== fbf-2 – Fem-3 mRNA-binding factor 2, Caenorhabditis elegans [Q09312] ==

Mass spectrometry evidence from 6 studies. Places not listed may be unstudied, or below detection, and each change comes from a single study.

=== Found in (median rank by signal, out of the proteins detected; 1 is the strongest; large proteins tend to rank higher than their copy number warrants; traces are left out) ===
- young adult	rank 2000 of 5200 (2 studies, 1500 to 2600)
- whole animal	rank 3900 of 6000 (1 study)
- L4 larva	rank 4000 of 6000 (1 study)

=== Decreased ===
- day 6 vs day 0, wild type [insoluble protein aggregates from Caenorhabditis elegans]: 4.6x (n=3)

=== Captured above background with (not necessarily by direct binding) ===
- UV-crosslinked vs non-crosslinked oligo(dT) capture, vhl-1(ok161) mutant [oligo(dT) pull-downs from young adult vhl-1(ok161) mutant Caenorhabditis elegans worms]: 70x (n=2)